== Yersinia pestis ppc (Phosphoenolpyruvate carboxylase) ==

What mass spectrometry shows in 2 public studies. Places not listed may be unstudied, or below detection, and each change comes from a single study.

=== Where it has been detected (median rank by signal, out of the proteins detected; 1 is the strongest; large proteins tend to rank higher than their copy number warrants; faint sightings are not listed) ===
• cultured cells — no. 170 of 1600 (1 study)
• flea proventriculus (Yersinia pestis with Xenopsylla cheopis) — no. 570 of 1300 (1 study)

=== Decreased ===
• hdfR deletion vs wild type, grown at 21 °C [Yersinia pestis KIM10+ grown in LB broth at 21 °C to mid-exponential phase]: 2.1x (n=5)
• hdfR deletion vs wild type, grown at 37 °C [Yersinia pestis KIM10+ grown in LB broth at 37 °C to mid-exponential phase]: 2.7x (n=5)